Title: Lipoxygenase (GLYMA_08G189600) in Glycine max

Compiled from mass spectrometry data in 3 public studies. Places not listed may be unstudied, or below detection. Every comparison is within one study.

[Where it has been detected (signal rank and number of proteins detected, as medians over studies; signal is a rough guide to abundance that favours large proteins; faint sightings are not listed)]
miso (microbial community with Glycine max)	#320 of 1200 (1 study)
leaf	#600 of 4000 (2 studies, 580 to 620)
leaf (Glycine max with Tetranychus urticae)	#430 of 840 (1 study)
tofu	#680 of 1300 (1 study)

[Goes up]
Tetranychus urticae infestation (21 days) vs not infested, in leaves of soybean plants (Glycine max): 14× (n=3)